MIA40 Mitochondrial intermembrane space import and assembly protein 40 in Candida albicans

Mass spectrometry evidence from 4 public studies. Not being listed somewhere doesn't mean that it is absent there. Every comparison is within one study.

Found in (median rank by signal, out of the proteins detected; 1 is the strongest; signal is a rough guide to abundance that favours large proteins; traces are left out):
• cultured cells | #1400 of 3600 (3 studies, 720 to 1800)
• bone marrow-derived macrophages (Mus musculus with Candida albicans) | #4900 of 9300 (1 study)

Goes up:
• Candida albicans SC5314 cells | YNB-NAG vs YNB minimal medium | 3.1-fold (n=4)